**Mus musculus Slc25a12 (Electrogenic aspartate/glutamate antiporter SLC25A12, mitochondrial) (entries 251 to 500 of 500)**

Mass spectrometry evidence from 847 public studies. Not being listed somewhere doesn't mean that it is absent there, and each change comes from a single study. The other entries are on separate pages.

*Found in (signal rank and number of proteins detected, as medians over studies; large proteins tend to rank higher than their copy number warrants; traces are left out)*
small intestine: rank 1600 of 6000 (2 studies, 1100 to 2100)
synovial fluid cells: rank 1100 of 3100 (1 study)
sperm: rank 1300 of 4200 (3 studies, 1200 to 1800)
Paneth cells (Mus musculus with Salmonella enterica): rank 1400 of 4600 (1 study)
calvaria: rank 1400 of 4600 (1 study)
aortic arch: rank 930 of 1900 (2 studies, 450 to 1400)
MPC3 cells: rank 1100 of 2500 (1 study)
femur: rank 1700 of 6200 (1 study)
small intestine epithelium: rank 1400 of 4200 (2 studies, 1300 to 1600)
tail tendon: rank 1100 of 2300 (1 study)
bone marrow inflammatory monocytes: rank 1800 of 6700 (1 study)
subcutaneous adipose tissue: rank 1800 of 6200 (2 studies, 1100 to 2500)
type II pneumocytes: rank 930 of 1600 (1 study)
cortical thymic epithelial cells: rank 1300 of 2900 (1 study)
neocortex: rank 1700 of 5100 (1 study)
skin: rank 1200 of 2600 (4 studies, 860 to 1500)
bone marrow-derived macrophages (Mus musculus with Mycobacterium avium): rank 1100 of 2100 (1 study)
J774A.1 cells: rank 1900 of 5900 (1 study)
lung tumor-derived cells: rank 1100 of 1800 (1 study)
subcutaneous white adipose tissue: rank 2000 of 6100 (3 studies, 1800 to 2400)
intestine: rank 2000 of 6000 (4 studies, 1400 to 3300)
immortalized bone marrow-derived macrophages: rank 1800 of 4400 (5 studies, 600 to 3100)
intestinal organoids: rank 2000 of 5300 (2 studies, 1700 to 2200)
small cell lung cancer cells: rank 2000 of 5700 (1 study)
pancreatic cancer cells: rank 2300 of 7100 (1 study)
cecal submucosal edema: rank 1200 of 2100 (1 study)
EpH4 cells: rank 1200 of 1800 (1 study)
nucleus pulposus: rank 1900 of 4300 (1 study)
somites: rank 2500 of 7500 (1 study)
anterior presomitic mesoderm: rank 2500 of 7500 (1 study)
gonadal adipose tissue: rank 2300 of 6400 (1 study)
BMA3.1A7 cells: rank 2200 of 5500 (1 study)
kidney medullary cells: rank 1900 of 4200 (1 study)
visceral adipose tissue: rank 2400 of 6300 (2 studies, 2300 to 2400)
saliva: rank 1600 of 2700 (1 study)
blood progenitor cells: rank 2700 of 8300 (1 study)
testis: rank 2300 of 5900 (7 studies, 660 to 4300)
adipose tissue: rank 2500 of 6500 (1 study)
AML12 cells: rank 2000 of 3900 (2 studies, 1700 to 2300)
mIMCD-3 cells: rank 2300 of 5100 (2 studies, 2100 to 2500)
mast cells: rank 2700 of 6600 (1 study)
E0771 cells: rank 2500 of 6000 (1 study)
lens: rank 1800 of 3100 (2 studies, 1500 to 2200)
brown adipose tissue: rank 2200 of 4500 (10 studies, middle half 1200 to 2700)
Hoxb8 progenitor cells: rank 2400 of 4800 (1 study)
epididymal white adipose tissue: rank 2600 of 5500 (4 studies, 1400 to 3400)
mini-oocytes: rank 2700 of 6000 (1 study)
midbrain: rank 2600 of 5100 (1 study)
posterior presomitic mesoderm: rank 3200 of 7400 (1 study)
embryonic stem cells: rank 2900 of 6400 (7 studies, 1600 to 4700)
fetal liver HSPCs: rank 2300 of 3800 (1 study)
pre-B cells: rank 2000 of 3000 (2 studies, 2000 to 2100)
spermatogonia: rank 3200 of 7300 (1 study)
cortical GFP-negative cells: rank 2400 of 3900 (2 studies, 1700 to 3100)
preMegE bone marrow progenitors: rank 2500 of 4200 (1 study)
Hepa 1-6 cells: rank 3200 of 6100 (2 studies, 2500 to 3900)
lung adenocarcinoma cells: rank 3100 of 5500 (1 study)
preCFU-E bone marrow progenitors: rank 2800 of 4400 (1 study)
head: rank 3700 of 5800 (1 study)
pancreatic epithelial cells: rank 3600 of 5400 (1 study)
neural progenitor cells: rank 4000 of 6300 (1 study)

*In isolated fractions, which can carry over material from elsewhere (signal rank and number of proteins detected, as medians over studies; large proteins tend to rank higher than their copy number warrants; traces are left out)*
hippocampus, autophagic vesicles: rank 11 of 1800 (1 study)
skeletal muscle, integral membranes: rank 20 of 1100 (1 study)
hippocampus, FACS-sorted mossy fiber synaptosomes: rank 30 of 2400 (1 study)
spleen, integral membranes: rank 30 of 2200 (1 study)
skeletal muscle, mitochondria: rank 13 of 340 (3 studies, 4 to 67)
cerebral cortex, synaptic membranes: rank 26 of 1100 (1 study)
forebrain, integral membranes: rank 37 of 1900 (1 study)
brain, mitochondria: rank 42 of 2400 (3 studies, 13 to 47)
heart, integral membranes: rank 29 of 1100 (1 study)
brain, membranes: rank 59 of 3900 (3 studies, 48 to 130)
striatum, synaptic mitochondria: rank 31 of 1000 (1 study)
brain, synaptic vesicles: rank 56 of 3100 (1 study)
hippocampus, P2 membrane fraction: rank 55 of 2900 (1 study)
retina, membranes: rank 54 of 2600 (2 studies, 32 to 76)
striatum, synaptic membranes: rank 62 of 2700 (2 studies, 37 to 86)
brain, synaptoneurosomes: rank 78 of 4300 (1 study)
retina photoreceptor segments, photoreceptor segments: rank 68 of 3000 (1 study)
urinary bladder, integral membranes: rank 53 of 1800 (1 study)
prefrontal cortex, synaptic membranes: rank 70 of 3100 (1 study)
striatum synaptosomes, synaptosomes: rank 64 of 2500 (1 study)
heart, membranes: rank 79 of 3800 (2 studies, 54 to 100)
heart, decellularized extracellular matrix: rank 68 of 2600 (1 study)
hippocampus, synaptosomes: rank 80 of 3100 (5 studies, 28 to 150)
kidney, integral membranes: rank 61 of 1700 (1 study)
gastrocnemius muscle, soluble fraction: rank 96 of 4300 (1 study)
synaptosomes: rank 75 of 2300 (2 studies, 74 to 76)
lung, integral membranes: rank 75 of 2200 (1 study)
cerebral cortex, synaptosomes: rank 150 of 8100 (1 study)
brain and spinal cord, myelin: rank 110 of 4400 (1 study)
skeletal muscle, soluble fraction: rank 100 of 3100 (1 study)
striatum, crude synaptosomes: rank 53 of 830 (1 study)
skeletal muscle, myofibrillar fraction: rank 66 of 1100 (1 study)
triceps brachii muscle, myofibrillar fraction: rank 45 of 460 (1 study)
heart left ventricle, soluble fraction: rank 140 of 3800 (1 study)
spinal cord, insoluble fraction: rank 140 of 3800 (1 study)
cortical neuron soma, soma: rank 170 of 5800 (1 study)
cerebral cortex, synaptoneurosomes: rank 160 of 5500 (2 studies, 110 to 220)
striatum, synaptosomes: rank 160 of 4300 (2 studies, 120 to 190)
cerebral cortex, synaptic fraction: rank 98 of 1700 (1 study)
intestine, integral membranes: rank 120 of 1900 (1 study)
hippocampus, synaptic membranes: rank 150 of 2900 (1 study)
brain, synaptosomes: rank 120 of 1800 (1 study)
heart, mitochondria: rank 99 of 890 (15 studies, middle half 86 to 110)
bone marrow, membranes: rank 310 of 8500 (1 study)
cerebellum, synaptic membranes: rank 200 of 3000 (1 study)
cortical neuron neurites, neurites: rank 250 of 4500 (1 study)
brown adipose tissue, mitochondria: rank 250 of 4300 (1 study)
inferior colliculus, synaptosome-enriched P2 fraction: rank 260 of 4700 (1 study)
cerebellar neurons, axons: rank 130 of 1100 (1 study)
kidney tubular epithelial cells, mitochondria: rank 150 of 1400 (1 study)
skeletal muscle, insoluble fraction: rank 170 of 1800 (1 study)
brain, amyloid plaques: rank 100 of 610 (1 study)
cortical neurons, axons: rank 140 of 1100 (1 study)
C2C12 cells, nucleus: rank 330 of 5800 (1 study)
kidney, extracted fraction: rank 210 of 2300 (1 study)
kidney, mitochondria: rank 150 of 1100 (2 studies, 130 to 160)
neocortex, polysomes: rank 230 of 2000 (1 study)
brain, myelin: rank 170 of 1000 (3 studies, 95 to 210)
hippocampus, plaque penumbra 2: rank 120 of 440 (1 study)
brain microvessels, microvascular fragments: rank 560 of 9100 (1 study)
intestinal organoids, mitochondria: rank 320 of 2700 (1 study)
mesothelial cells, membranes: rank 480 of 6000 (1 study)
induced regulatory T cells, cell surface: rank 310 of 2400 (1 study)
splenic dendritic cells, intracellular compartment: rank 250 of 1500 (1 study)
cerebral cortex, cytosol: rank 680 of 8200 (1 study)
GT1-7 cells, light organelle pellet: rank 450 of 3500 (1 study)
splenic dendritic cells, plasma membrane: rank 280 of 1400 (1 study)
liver, mitochondria: rank 330 of 1800 (4 studies, 86 to 500)
brain, extracellular vesicles: rank 280 of 1300 (3 studies, 180 to 340)
embryonic fibroblasts, membranes: rank 490 of 3700 (1 study)
sciatic nerve, myelin: rank 260 of 1000 (1 study)
retina outer nuclear layer, outer nuclear layer: rank 470 of 3200 (1 study)
macrophages, ribosomes: rank 320 of 1400 (1 study)
tail tendon, soluble fraction: rank 430 of 2600 (1 study)
frontal cortex, synaptosomes: rank 470 of 3000 (1 study)
GT1-7 cells, mitochondria: rank 510 of 3400 (1 study)
primary myoblasts, cytoplasm: rank 550 of 3800 (1 study)
neocortex, 80S ribosomes: rank 510 of 2200 (1 study)
brain, nucleus: rank 610 of 3100 (1 study)
small intestinal epithelial cells, membranes: rank 890 of 6400 (1 study)
iKras PDAC cells, OOPS organic phase: rank 590 of 2800 (1 study)
brown adipocytes, mitochondria: rank 770 of 3200 (1 study)
hepatic stellate cells, membranes: rank 870 of 3900 (1 study)
liver, cytoplasm: rank 1500 of 6600 (1 study)
C2C12 cells, cytoplasm: rank 1600 of 6900 (1 study)

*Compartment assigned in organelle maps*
mitochondrion: cortical neurons, primary neurons, liver, E14TG2a cells, RAW264.7 cells

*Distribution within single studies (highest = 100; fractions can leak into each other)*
heart mitochondria 100, kidney mitochondria 33, liver mitochondria 9, brown adipose tissue mitochondria 8
right ventricle 100, left atrium 61, right atrium 52, left ventricle 36
brain 100, kidney 49, liver 23
intestinal smooth muscle 100, intestinal crypt (Paneth cell-enriched) 36, intestinal villus 23
kidney 100, lung 22, spleen 14, thymus 10
brain 100, kidney 46, liver 27
brain 100, heart 99, skeletal muscle 92, stomach 24, down to gonadal adipose tissue 4
dorsal spinal cord 100, dorsal root ganglion 48, sciatic nerve 37, paw skin 22
fractions of neural stem cells: whole 100, nucleus 87, cytosol 42
retina 100, cone photoreceptors 47, rod photoreceptors 22
fractions of 4T1 cells: 2800 g pellet 100, blebbisomes 54, motile vesicles 20, large extracellular vesicles 15, down to small extracellular vesicles 1

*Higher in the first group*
mouse oocytes and preimplantation embryos; 8-cell embryo vs 4-cell embryo: quantified only in 8-cell (n=3)
aorta of Ldlr-deficient mice; high-fat diet vs regular chow diet, 3 months: 2.9-fold (n=4)
single pre-implantation mouse embryos; FOXO inhibitor vs none, both under mTOR inhibitor for 2 days: 2-fold (n=5)
single pre-implantation mouse embryos; FOXO inhibitor vs none, both under mTOR inhibitor for 5 days: 2.7-fold (n=4)
FACS-sorted blood progenitor cells from mice; GATA-2 -77 enhancer mutant vs wild type: 1.6-fold (n=3)
brain of C57BL/6J mice; 4 weeks vs 1 week of age: 2.7-fold (n=9)
decellularized extracellular matrix of colon from mice; DSS colitis day 80 vs healthy: 2.5-fold (n=5)
mouse embryonic fibroblasts and early iPSC colonies during reprogramming with Yamanaka factors; CYLD-deficient vs wild-type, day 3 of reprogramming: 1.8-fold (n=3)
mouse embryonic fibroblasts and early iPSC colonies during reprogramming with Yamanaka factors; CYLD-deficient vs wild-type, day 4 of reprogramming: 1.5-fold (n=3)
epididymal visceral white adipose tissue of mice; 8 weeks high-fat diet vs 8 weeks regular chow: 2.7-fold (n=5)
epididymal visceral white adipose tissue of mice; 4 weeks high-fat diet then 4 weeks chow vs 8 weeks regular chow: 3-fold (n=5)
mouse embryonic stem cell-derived gastruloids; 120 h vs 0 h: quantified only in 120 h (n=3)
neutrophils differentiated from mouse Hoxb8 cells for 4 days vs mouse Hoxb8 cell-derived progenitors, before differentiation; day 4 neutrophils vs day 0 progenitors, control cells: 2.8-fold (n=3)
cultured mouse keratinocytes co-cultured with dermal fibroblasts; Foxn1 overexpression vs GFP control, both in hypoxia: 1.5-fold
kidney of C57BL/6J mice; 4 weeks vs 1 week of age: 2.9-fold (n=10)
Slc33a1 knockout KPK mouse lung cancer cells; Slc33a1 knockout with empty vector vs Slc33a1 cDNA add-back: 1.4-fold (n=3)
mitochondria isolated from liver of adult C3H/HeJ mice; DEN-induced tumor vs saline-treated liver: 1.8-fold (n=8)
ultrapure mitochondria isolated from liver of adult male C57BL/6N mice on a chow diet; IMT vs vehicle, both on a chow diet: 1.5-fold (n=3)
ultrapure mitochondria isolated from liver of adult male C57BL/6N mice on a high-fat diet; IMT vs vehicle, both on a high-fat diet: 1.6-fold (n=3)
liver of mice; liver-specific Lonp1 knockout vs wild type: 2.1-fold (n=3)
macrophages differentiated in culture from mouse Hoxb8 progenitors with M-CSF; poly(I:C) (10 µg/ml, 24 h) vs untrained: 1.5-fold (n=4)
neocortex lysate of CD-1 mice; E15.5 vs E14: 2-fold (n=3)
sorted blood reticulocytes of mice; Ube2h conditional knockout (Vav1-Cre) vs wild type: 1.4-fold (n=3)
laser-microdissected type IIa fibers of soleus and tibialis anterior muscle from mice; homozygous R349P desmin knock-in vs wild type, type IIa fibers: 2-fold (n=3)
sorted male germ cells from mouse testis; zygotene vs leptotene spermatocytes: 2.8-fold (n=3)
testis of 11-month-old male mice; human aromatase overexpression (AROM+) vs wild type: 2.2-fold (n=3)

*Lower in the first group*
primary B cells from mouse lymph nodes, activated in culture; LPS + IL-4 stimulation vs naive: 1.8-fold (n=3)
primary B cells from mouse lymph nodes; activated vs naive: 1.9-fold (n=3)
CD19+ B cells sorted from lymph nodes of adult C57BL/6 mice; LPS and IL-4 (24 h) vs naive: 1.6-fold (n=3)
B cells purified from lymph nodes of adult C57BL/6 mice; anti-CD40 + IL-4 (40 h) vs naive: 2.3-fold (n=3)
B cells purified from lymph nodes of adult C57BL/6 mice; anti-IgM (40 h) vs naive: 2.8-fold (n=3)
B cells purified from lymph nodes of adult C57BL/6 mice; anti-IgM + anti-CD40 (40 h) vs naive: 3.4-fold (n=3)
B cells purified from lymph nodes of adult C57BL/6 mice; anti-IgM + anti-CD40 + IL-4 (40 h) vs naive: 3.4-fold (n=3)
B cells purified from lymph nodes of adult C57BL/6 mice; anti-IgM + IL-4 (40 h) vs naive: 3.3-fold (n=3)
naive CD4 T cells sorted from lymph nodes of mice; Cct8 knockout vs wild type, resting: 1.8-fold (n=3)
CD8+ T cells from wild-type mice; CD3/CD28 stimulation for 48 h vs not stimulated, Foxk1 knockout: 3.1-fold (n=4)
EpCAM+ colonic epithelial cells sorted from distal colon of C57BL/6 mice; wild-type C. rodentium-attached cells (6 dpi) vs uninfected: 1.7-fold (n=3)
EpCAM+ colonic epithelial cells sorted from distal colon of C57BL/6 mice; CRM12 C. rodentium-attached cells (6 dpi) vs uninfected: 1.5-fold (n=3)
in vitro activated cytotoxic T lymphocytes from mouse, maintained in IL-2; Usp30 knockout vs wild type, IL-2 maintained: 3.3-fold (n=4)
in vitro activated cytotoxic T lymphocytes from mouse, maintained in IL-2; Usp30 knockout vs wild type, both restimulated with anti-CD3 for 4.5 h: 3.1-fold (n=4)
in vitro activated cytotoxic T lymphocytes from mouse, maintained in IL-2; Usp30 knockout vs wild type, both restimulated with anti-CD3 for 4.5 h plus cycloheximide: 3.1-fold (n=4)
mouse EPP2 pancreatic cancer cells with doxycycline-induced Cas9; 50 nM rapamycin (40 h) vs DMSO in control cells: 1.5-fold (n=5)
mouse EPP2 pancreatic cancer cells with doxycycline-induced Cas9; 50 nM rapamycin (40 h) vs DMSO in Ctu1 knockout cells: 1.6-fold (n=5)
heart tissue of mice; heterozygous Chchd10 mutant knock-in vs wild type: 2.9-fold (n=4)
NP-40 soluble fraction of left ventricles of 14-17 week old mice; Rbm20 P635L knock-in vs wild type: 1.6-fold (n=6)
NP-40 soluble fraction of left ventricles of 14-17 week old mice; Rbm20 R636Q knock-in vs wild type: 1.7-fold (n=6)
immortalized bone-marrow-derived macrophages from mice; transfected Kdo2-lipid A (1 ng/mL, 24 h) vs untreated: 4.4-fold (n=3)
immortalized bone-marrow-derived macrophages from mice; Pam3CSK4 priming then transfected Kdo2-lipid A vs untreated: 4.7-fold (n=3)
immortalized bone-marrow-derived macrophages from mice; Pam3CSK4 priming then transfected lipid IVa vs untreated: 2.3-fold (n=3)
intestinal epithelial cells isolated from the colon of mice; wild-type Citrobacter rodentium infection vs uninfected: 1.4-fold (n=2)
kidney of adult mice; unilateral ureteral obstruction vs sham operation: 2.7-fold (n=5)
Lin-negative leukemia stem cells sorted from spleens of leukemic mice; Slc6a6 (TauT) knockout vs wild type: 1.5-fold (n=5)
SILAC heavy-labelled mouse MIN6 insulinoma cells; obese-mouse adipocyte EVs (ultracentrifugation) vs vehicle: 1.6-fold (n=4)
purified monocytic myeloid-derived suppressor cells differentiated ex vivo from bone marrow of C57BL/6 mice vs ex vivo differentiated bone marrow-derived myeloid cells of C57BL/6 mice cultured in B16F0-MCSF conditioned medium; monocytic MDSC vs TAM: 1.8-fold (n=3)
naive CD4+ T cells purified from spleens of mice; 24 h activation with anti-CD3/CD28 vs resting, young mice: 2.2-fold (n=3)
mouse NIH-3T3 fibroblasts; valinomycin vs vehicle: 2.1-fold (n=3)
mouse NIH-3T3 fibroblasts; valinomycin with oleic acid vs valinomycin alone: 2.8-fold (n=3)
right ventricle of mice; Pkp2 conditional knockout vs control: 1.6-fold (n=5)
flow-sorted splenic CD4+ T cells from Plasmodium chabaudi-infected mice at day 6 of infection; activated (CD11a-positive) vs control (CD11a-negative) CD4+ T cells, in wild-type mice: 1.7-fold (n=3)
flow-sorted splenic CD4+ T cells from Plasmodium chabaudi-infected mice at day 6 of infection; activated (CD11a-positive) vs control (CD11a-negative) CD4+ T cells, in P2rx7 knockout mice: 1.7-fold (n=3)
subcutaneous white adipose tissue of adult male C57BL/6 mice; high-fat diet in low responders vs control diet: 2.5-fold (n=5)

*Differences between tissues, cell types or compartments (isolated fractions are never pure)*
extracellular vesicles from mouse 4T1 breast cancer cells; MoVes vs small EVs: 25-fold higher (n=3)
Mus musculus brain; MDVs vs parental mitochondria, PINK1 wild-type: 8.1-fold lower (n=3)
Mus musculus brain; MDVs vs parental mitochondria, PINK1 knockout: 5.2-fold lower (n=3)
Mus musculus; isolated brain endothelial cells vs full brain tissue: 3.2-fold lower (n=4)
Mus musculus; GFP-positive interneurons vs GFP-negative cells, both sham: 2-fold higher (n=6)
Mus musculus; distal vs proximal colon epithelium: 2.1-fold higher (n=4)
Mus musculus; dorsal spinal cord vs dorsal root ganglia: 2.1-fold higher (n=6)
Mus musculus mitochondria; heart vs brown adipose tissue: 13-fold higher (n=5)
Mus musculus mitochondria; heart vs skeletal muscle mitochondria, fed: 4.3-fold lower (n=5)
laser-capture microdissected regions of mouse small intestine; crypt region (Paneth cell-enriched) vs smooth muscle: 2.4-fold lower (n=3)
Mus musculus mitochondria; kidney vs liver: 3.7-fold higher (n=5)
Mus musculus; kidney vs brain: 2.1-fold lower (n=2)
Mus musculus; kidney vs brain: 2.2-fold lower (n=2)
Mus musculus nuclear extract; kidney vs liver, ZT10: 2.2-fold higher (n=3)
Mus musculus mitochondria; liver vs heart: 11-fold lower (n=5)
hepatocytes sorted by CD73 and E-cadherin from mouse liver; lobule layer 8 vs lobule layer 1: 2.5-fold higher (n=5)
Mus musculus; liver vs brain: 4.4-fold lower (n=2)
Mus musculus; liver vs brain: 3.7-fold lower (n=2)
Mus musculus; lung vs kidney: 5.3-fold lower (n=3)
Mus musculus membranes; lung vs liver: 4.5-fold higher (n=3)
mouse neural stem cells; nucleus vs cytosol: 1.8-fold higher (n=4)
Mus musculus; pDC vs cDC1: 2.6-fold higher (n=4)
Mus musculus; pDC vs cDC2: 2.6-fold higher (n=4)
Mus musculus; outer nuclear layer vs photoreceptor segments, in control mice: 11-fold lower (n=6)
heart tissue of mice; right atrium vs right ventricle: 1.9-fold lower (n=3)
myosin-heavy-chain-immunolabeled, laser-microdissected skeletal muscle fibers from soleus and tibialis anterior of wild-type mice; type IIx vs type I fibers: 1.6-fold higher (n=13)
Mus musculus T-cell blasts; TIS vs parental cell lysate: 3.3-fold lower (n=3)
Mus musculus T-cell blasts; exosomes vs parental cell lysate: 4.9-fold lower (n=3)
Mus musculus T-cell blasts; TIS vs parental cell lysate: 3.5-fold lower (n=3)
Mus musculus T-cell blasts; exosomes vs parental cell lysate: 4.7-fold lower (n=3)
Mus musculus; thymus vs spleen: 1.7-fold lower (n=3)